## Q53FE5 (NECAP PHear domain-containing protein), Homo sapiens

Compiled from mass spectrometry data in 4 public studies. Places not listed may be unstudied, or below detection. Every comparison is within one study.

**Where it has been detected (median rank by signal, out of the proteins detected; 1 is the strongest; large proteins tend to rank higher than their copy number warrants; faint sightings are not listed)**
  T2 cells — #1800 of 4700 (1 study)
  coronary artery smooth muscle cells — #1600 of 3700 (2 studies, 1100 to 2000)
  gingival fibroblasts (Homo sapiens with Human alphaherpesvirus 1) — #2400 of 5200 (1 study)